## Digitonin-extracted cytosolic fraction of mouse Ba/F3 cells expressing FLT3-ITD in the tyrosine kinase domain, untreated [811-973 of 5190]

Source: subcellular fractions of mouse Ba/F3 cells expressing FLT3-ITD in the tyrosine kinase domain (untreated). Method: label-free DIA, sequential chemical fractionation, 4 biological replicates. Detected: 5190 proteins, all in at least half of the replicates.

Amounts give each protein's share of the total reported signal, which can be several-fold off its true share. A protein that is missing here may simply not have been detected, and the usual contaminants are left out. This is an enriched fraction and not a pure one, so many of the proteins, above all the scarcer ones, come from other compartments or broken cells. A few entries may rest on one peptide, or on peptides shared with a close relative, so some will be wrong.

| Rank | Gene | Protein id | Description | Share (%) | Found in |
| --- | --- | --- | --- | --- | --- |
| 811 | Abcf2 | Q99LE6 | ATP-binding cassette sub-family F member 2 | 0.017 | 4/4 |
| 812 | Plec | Q9QXS1 | Plectin | 0.017 | 4/4 |
| 813 | Mrto4 | Q9D0I8 | mRNA turnover protein 4 homolog | 0.017 | 4/4 |
| 814 | Ccar2 | Q8VDP4 | Cell cycle and apoptosis regulator protein 2 | 0.017 | 4/4 |
| 815 | Arhgef2 | Q60875 | Rho guanine nucleotide exchange factor 2 | 0.017 | 4/4 |
| 816 | Fnbp1 | Q80TY0 | Formin-binding protein 1 | 0.017 | 4/4 |
| 817 | Plbd2 | Q3TCN2 | Putative phospholipase B-like 2 | 0.017 | 4/4 |
| 818 | Nop16 | Q9CPT5 | Nucleolar protein 16 | 0.016 | 4/4 |
| 819 | Tardbp | Q921F2 | TAR DNA-binding protein 43 | 0.016 | 4/4 |
| 820 | Hnrnpl | Q8R081 | Heterogeneous nuclear ribonucleoprotein L | 0.016 | 4/4 |
| 821 | Eif2b4 | Q61749 | Translation initiation factor eIF2B subunit delta | 0.016 | 4/4 |
| 822 | Tnpo1 | Q8BFY9 | Transportin-1 | 0.016 | 4/4 |
| 823 | Srrt | Q99MR6 | Serrate RNA effector molecule homolog | 0.016 | 4/4 |
| 824 | Pwp1 | Q99LL5 | Periodic tryptophan protein 1 homolog | 0.016 | 4/4 |
| 825 | Vps35 | Q9EQH3 | Vacuolar protein sorting-associated protein 35 | 0.016 | 4/4 |
| 826 | Ankfy1 | Q810B6 | Rabankyrin-5 | 0.016 | 4/4 |
| 827 | Pnpo | Q91XF0 | Pyridoxine-5'-phosphate oxidase | 0.016 | 4/4 |
| 828 | Gps1 | Q99LD4 | COP9 signalosome complex subunit 1 | 0.016 | 4/4 |
| 829 | Eif1ax | Q8BMJ3 | Eukaryotic translation initiation factor 1A, X-chromosomal | 0.016 | 4/4 |
| 830 | Sipa1l1 | Q8C0T5 | Signal-induced proliferation-associated 1-like protein 1 | 0.016 | 4/4 |
| 831 | Stfa1 | P35175 | Stefin-1 | 0.016 | 4/4 |
| 832 | Limd2 | Q8BGB5 | LIM domain-containing protein 2 | 0.016 | 4/4 |
| 833 | Fkbp5 | Q64378 | Peptidyl-prolyl cis-trans isomerase FKBP5 | 0.016 | 4/4 |
| 834 | Rcor1 | Q8CFE3 | REST corepressor 1 | 0.016 | 4/4 |
| 835 | Uck2 | Q99PM9 | Uridine-cytidine kinase 2 | 0.016 | 4/4 |
| 836 | Usp7 | Q6A4J8 | Ubiquitin carboxyl-terminal hydrolase 7 | 0.016 | 4/4 |
| 837 | Trmt2a | Q8BNV1 | tRNA (uracil-5-)-methyltransferase homolog A | 0.016 | 4/4 |
| 838 | Erp44 | Q9D1Q6 | Endoplasmic reticulum resident protein 44 | 0.016 | 4/4 |
| 839 | Alyref | O08583 | THO complex subunit 4 | 0.016 | 4/4 |
| 840 | Asf1b | Q9DAP7 | Histone chaperone ASF1B | 0.016 | 4/4 |
| 841 | Prpsap2 | Q8R574 | Phosphoribosyl pyrophosphate synthase-associated protein 2 | 0.016 | 4/4 |
| 842 | Ipo4 | Q8VI75 | Importin-4 | 0.016 | 4/4 |
| 843 | Eef1e1 | Q9D1M4 | Eukaryotic translation elongation factor 1 epsilon-1 | 0.016 | 4/4 |
| 844 | Ctsd | P18242 | Cathepsin D | 0.016 | 4/4 |
| 845 | Rfk | Q8CFV9 | Riboflavin kinase | 0.016 | 4/4 |
| 846 | Baz1b | Q9Z277 | Tyrosine-protein kinase BAZ1B | 0.016 | 3/4 |
| 847 | Dpp3 | Q99KK7 | Dipeptidyl peptidase 3 | 0.016 | 4/4 |
| 848 | Hnrnpc | Q9Z204 | Heterogeneous nuclear ribonucleoproteins C1/C2 | 0.016 | 4/4 |
| 849 | Nup50 | Q9JIH2 | Nuclear pore complex protein Nup50 | 0.016 | 4/4 |
| 850 | Ciao2b | Q9D187 | Cytosolic iron-sulfur assembly component 2B | 0.016 | 4/4 |
| 851 | Pak2 | Q8CIN4 | Serine/threonine-protein kinase PAK 2 | 0.016 | 4/4 |
| 852 | Csde1 | Q91W50 | Cold shock domain-containing protein E1 | 0.016 | 4/4 |
| 853 | Eif4ebp1 | Q60876 | Eukaryotic translation initiation factor 4E-binding protein 1 | 0.016 | 4/4 |
| 854 | Nudt21 | Q9CQF3 | Cleavage and polyadenylation specificity factor subunit 5 | 0.016 | 4/4 |
| 855 | Irf2bp2 | E9Q1P8 | Interferon regulatory factor 2-binding protein 2 | 0.016 | 4/4 |
| 856 | Upf1 | Q9EPU0 | Regulator of nonsense transcripts 1 | 0.016 | 4/4 |
| 857 | Xrcc6 | P23475 | X-ray repair cross-complementing protein 6 | 0.016 | 4/4 |
| 858 | Samhd1 | Q60710 | Deoxynucleoside triphosphate triphosphohydrolase SAMHD1 | 0.016 | 4/4 |
| 859 | Stub1 | Q9WUD1 | E3 ubiquitin-protein ligase CHIP | 0.016 | 4/4 |
| 860 | P4ha1 | Q60715 | Prolyl 4-hydroxylase subunit alpha-1 | 0.016 | 4/4 |
| 861 | Ube2g1 | P62254 | Ubiquitin-conjugating enzyme E2 G1 | 0.015 | 4/4 |
| 862 | Ybx3 | Q9JKB3 | Y-box-binding protein 3 | 0.015 | 4/4 |
| 863 | Fbl | P35550 | rRNA 2'-O-methyltransferase fibrillarin | 0.015 | 4/4 |
| 864 | Capn2 | O08529 | Calpain-2 catalytic subunit | 0.015 | 4/4 |
| 865 | Ppp6c | Q9CQR6 | Serine/threonine-protein phosphatase 6 catalytic subunit | 0.015 | 4/4 |
| 866 | Casp8 | O89110 | Caspase-8 | 0.015 | 4/4 |
| 867 | Pla2g4a | P47713 | Cytosolic phospholipase A2 | 0.015 | 4/4 |
| 868 | Prorsd1 | Q9D820 | Prolyl-tRNA synthetase associated domain-containing protein 1 | 0.015 | 4/4 |
| 869 | Plcg2 | Q8CIH5 | 1-phosphatidylinositol 4,5-bisphosphate phosphodiesterase gamma-2 | 0.015 | 4/4 |
| 870 | Prpf31 | Q8CCF0 | U4/U6 small nuclear ribonucleoprotein Prp31 | 0.015 | 4/4 |
| 871 | Ggh | Q9Z0L8 | Gamma-glutamyl hydrolase | 0.015 | 4/4 |
| 872 | Mocs3 | A2BDX3 | Adenylyltransferase and sulfurtransferase MOCS3 | 0.015 | 4/4 |
| 873 | Ppp4c | P97470 | Serine/threonine-protein phosphatase 4 catalytic subunit | 0.015 | 4/4 |
| 874 | Elavl1 | P70372 | ELAV-like protein 1 | 0.015 | 4/4 |
| 875 | Pdlim5 | Q8CI51 | PDZ and LIM domain protein 5 | 0.015 | 4/4 |
| 876 | Ppp3ca | P63328 | Protein phosphatase 3 catalytic subunit alpha | 0.015 | 4/4 |
| 877 | Wdhd1 | P59328 | WD repeat and HMG-box DNA-binding protein 1 | 0.015 | 4/4 |
| 878 | Trap1 | Q9CQN1 | Heat shock protein 75 kDa, mitochondrial | 0.015 | 4/4 |
| 879 | Ncapd2 | Q8K2Z4 | Condensin complex subunit 1 | 0.015 | 4/4 |
| 880 | Ubqln2 | Q9QZM0 | Ubiquilin-2 | 0.015 | 4/4 |
| 881 | Eif4a2 | P10630 | Eukaryotic initiation factor 4A-II | 0.015 | 4/4 |
| 882 | Adk | P55264 | Adenosine kinase | 0.015 | 4/4 |
| 883 | Clic4 | Q9QYB1 | Chloride intracellular channel protein 4 | 0.015 | 4/4 |
| 884 | Eif2b5 | Q8CHW4 | Translation initiation factor eIF2B subunit epsilon | 0.015 | 4/4 |
| 885 | Nudcd2 | Q9CQ48 | NudC domain-containing protein 2 | 0.015 | 4/4 |
| 886 | Hypk | Q9CR41 | Huntingtin-interacting protein K | 0.015 | 4/4 |
| 887 | Babam1 | Q3UI43 | BRISC and BRCA1-A complex member 1 | 0.015 | 4/4 |
| 888 | Lypla2 | Q9WTL7 | Acyl-protein thioesterase 2 | 0.015 | 4/4 |
| 889 | Gphn | Q8BUV3 | Gephyrin | 0.015 | 4/4 |
| 890 | Pdcd10 | Q8VE70 | Programmed cell death protein 10 | 0.015 | 4/4 |
| 891 | Hk1 | P17710 | Hexokinase-1 | 0.015 | 4/4 |
| 892 | Fh | P97807 | Fumarate hydratase, mitochondrial | 0.015 | 4/4 |
| 893 | Arcn1 | Q5XJY5 | Coatomer subunit delta | 0.015 | 4/4 |
| 894 | C3 | P01027 | Complement C3 | 0.015 | 4/4 |
| 895 | Stim1 | P70302 | Stromal interaction molecule 1 | 0.015 | 4/4 |
| 896 | Cfdp1 | O88271 | Craniofacial development protein 1 | 0.015 | 4/4 |
| 897 | Ppp1cb | P62141 | Serine/threonine-protein phosphatase PP1-beta catalytic subunit | 0.015 | 4/4 |
| 898 | Sec31a | Q3UPL0 | Protein transport protein Sec31A | 0.015 | 4/4 |
| 899 | Rsl1d1 | Q8BVY0 | Ribosomal L1 domain-containing protein 1 | 0.015 | 4/4 |
| 900 | Gbe1 | Q9D6Y9 | 1,4-alpha-glucan-branching enzyme | 0.014 | 4/4 |
| 901 | Hnrnpdl | Q9Z130 | Heterogeneous nuclear ribonucleoprotein D-like | 0.014 | 4/4 |
| 902 | Sepsecs | Q6P6M7 | O-phosphoseryl-tRNA(Sec) selenium transferase | 0.014 | 4/4 |
| 903 | Sar1b | Q9CQC9 | Small COPII coat GTPase SAR1B | 0.014 | 4/4 |
| 904 | Tprkb | Q8QZZ7 | EKC/KEOPS complex subunit Tprkb | 0.014 | 4/4 |
| 905 | Dkc1 | Q9ESX5 | H/ACA ribonucleoprotein complex subunit DKC1 | 0.014 | 4/4 |
| 906 | Tcea1 | P10711 | Transcription elongation factor A protein 1 | 0.014 | 4/4 |
| 907 | Ddx42 | Q810A7 | ATP-dependent RNA helicase DDX42 | 0.014 | 4/4 |
| 908 | Ctsc | P97821 | Dipeptidyl peptidase 1 | 0.014 | 4/4 |
| 909 | C1qbp | O35658 | Complement component 1 Q subcomponent-binding protein, mitochondrial | 0.014 | 4/4 |
| 910 | Elob | P62869 | Elongin-B | 0.014 | 4/4 |
| 911 | Ctnnbl1 | Q9CWL8 | Beta-catenin-like protein 1 | 0.014 | 4/4 |
| 912 | Cbx1 | P83917 | Chromobox protein homolog 1 | 0.014 | 4/4 |
| 913 | Actr1a | P61164 | Alpha-centractin | 0.014 | 4/4 |
| 914 | Ckap5 | A2AGT5 | Cytoskeleton-associated protein 5 | 0.014 | 4/4 |
| 915 | Sephs1 | Q8BH69 | Selenide, water dikinase 1 | 0.014 | 4/4 |
| 916 | Ppp2r2a | Q6P1F6 | Serine/threonine-protein phosphatase 2A 55 kDa regulatory subunit B alpha isoform | 0.014 | 4/4 |
| 917 | Glb1 | P23780 | Beta-galactosidase | 0.014 | 4/4 |
| 918 | Psmb9 | Psmb9 |  | 0.014 | 4/4 |
| 919 | Pitpnb | P53811 | Phosphatidylinositol transfer protein beta isoform | 0.014 | 4/4 |
| 920 | 1700037H04Rik | 1700037H04Rik |  | 0.014 | 4/4 |
| 921 | Ube2z | Q3UE37 | Ubiquitin-conjugating enzyme E2 Z | 0.014 | 4/4 |
| 922 | Manf | Q9CXI5 | Mesencephalic astrocyte-derived neurotrophic factor | 0.014 | 4/4 |
| 923 | Kpna2 | P52293 | Importin subunit alpha-1 | 0.014 | 4/4 |
| 924 | Eif4g2 | Q62448 | Eukaryotic translation initiation factor 4 gamma 2 | 0.014 | 4/4 |
| 925 | Sec61a1 | P61620 | Protein transport protein Sec61 subunit alpha isoform 1 | 0.014 | 3/4 |
| 926 | Bzw1 | Q9CQC6 | eIF5-mimic protein 2 | 0.014 | 4/4 |
| 927 | Smc2 | Q8CG48 | Structural maintenance of chromosomes protein 2 | 0.014 | 4/4 |
| 928 | Kif15 | Q6P9L6 | Kinesin-like protein KIF15 | 0.014 | 4/4 |
| 929 | Abcf1 | Q6P542 | ATP-binding cassette sub-family F member 1 | 0.014 | 4/4 |
| 930 | Ilf3 | Q9Z1X4 | Interleukin enhancer-binding factor 3 | 0.014 | 4/4 |
| 931 | Papss1 | Q60967 | Bifunctional 3'-phosphoadenosine 5'-phosphosulfate synthase 1 | 0.014 | 4/4 |
| 932 | Apeh | Q8R146 | Acylamino-acid-releasing enzyme | 0.014 | 4/4 |
| 933 | Hsbp1 | Q9CQZ1 | Heat shock factor-binding protein 1 | 0.014 | 4/4 |
| 934 | Pold2 | O35654 | DNA polymerase delta subunit 2 | 0.014 | 4/4 |
| 935 | Slc9a3r1 | Slc9a3r1 |  | 0.014 | 4/4 |
| 936 | Cops3 | O88543 | COP9 signalosome complex subunit 3 | 0.014 | 4/4 |
| 937 | Dbnl | Q62418 | Drebrin-like protein | 0.014 | 4/4 |
| 938 | Ppme1 | Q8BVQ5 | Protein phosphatase methylesterase 1 | 0.014 | 4/4 |
| 939 | Rcn1 | Q05186 | Reticulocalbin-1 | 0.014 | 4/4 |
| 940 | Cstf2 | Q8BIQ5 | Cleavage stimulation factor subunit 2 | 0.014 | 4/4 |
| 941 | Hspa4l | P48722 | Heat shock 70 kDa protein 4L | 0.014 | 4/4 |
| 942 | Lgals3bp | Q07797 | Galectin-3-binding protein | 0.014 | 4/4 |
| 943 | Atp1b3 | P97370 | Sodium/potassium-transporting ATPase subunit beta-3 | 0.014 | 4/4 |
| 944 | Pfdn5 | Q9WU28 | Prefoldin subunit 5 | 0.014 | 4/4 |
| 945 | Cpne1 | Q8C166 | Copine-1 | 0.014 | 4/4 |
| 946 | Swap70 | Q6A028 | Switch-associated protein 70 | 0.014 | 4/4 |
| 947 | Eif2b2 | Q99LD9 | Translation initiation factor eIF2B subunit beta | 0.013 | 4/4 |
| 948 | Hnrnpul2 | Q00PI9 | Heterogeneous nuclear ribonucleoprotein U-like protein 2 | 0.013 | 4/4 |
| 949 | Aacs | Q9D2R0 | Acetoacetyl-CoA synthetase | 0.013 | 4/4 |
| 950 | Metap1 | Q8BP48 | Methionine aminopeptidase 1 | 0.013 | 4/4 |
| 951 | Sms | P97355 | Spermine synthase | 0.013 | 4/4 |
| 952 | Ak6 | Q8VCP8 | Adenylate kinase isoenzyme 6 | 0.013 | 4/4 |
| 953 | Api5 | O35841 | Apoptosis inhibitor 5 | 0.013 | 4/4 |
| 954 | Iah1 | Q9DB29 | Isoamyl acetate-hydrolyzing esterase 1 homolog | 0.013 | 4/4 |
| 955 | Pold3 | Q9EQ28 | DNA polymerase delta subunit 3 | 0.013 | 4/4 |
| 956 | Ccs | Q9WU84 | Copper chaperone for superoxide dismutase | 0.013 | 4/4 |
| 957 | Sep-09 | Sep-09 |  | 0.013 | 4/4 |
| 958 | Wbp11 | Q923D5 | WW domain-binding protein 11 | 0.013 | 4/4 |
| 959 | Akr1c12 | Akr1c12 |  | 0.013 | 4/4 |
| 960 | Snx2 | Q9CWK8 | Sorting nexin-2 | 0.013 | 4/4 |
| 961 | Lsm2 | O35900 | U6 snRNA-associated Sm-like protein LSm2 | 0.013 | 4/4 |
| 962 | Atp6v1b2 | P62814 | V-type proton ATPase subunit B, brain isoform | 0.013 | 4/4 |
| 963 | Pabpn1 | Q8CCS6 | Polyadenylate-binding protein 2 | 0.013 | 4/4 |
| 964 | Puf60 | Q3UEB3 | Poly(U)-binding-splicing factor PUF60 | 0.013 | 4/4 |
| 965 | Rpa1 | Q8VEE4 | Replication protein A 70 kDa DNA-binding subunit | 0.013 | 4/4 |
| 966 | Sec13 | Q9D1M0 | Protein SEC13 homolog | 0.013 | 4/4 |
| 967 | Mlkl | Q9D2Y4 | Mixed lineage kinase domain-like protein | 0.013 | 4/4 |
| 968 | Ap2m1 | P84091 | AP-2 complex subunit mu | 0.013 | 4/4 |
| 969 | Dnajc7 | Q9QYI3 | DnaJ homolog subfamily C member 7 | 0.013 | 4/4 |
| 970 | Akr7a2 | Q8CG76 | Aflatoxin B1 aldehyde reductase member 2 | 0.013 | 4/4 |
| 971 | Lman1 | Q9D0F3 | Protein ERGIC-53 | 0.013 | 4/4 |
| 972 | Phpt1 | Q9DAK9 | 14 kDa phosphohistidine phosphatase | 0.013 | 4/4 |
| 973 | Gng12 | Q9DAS9 | Guanine nucleotide-binding protein G(I)/G(S)/G(O) subunit gamma-12 | 0.013 | 4/4 |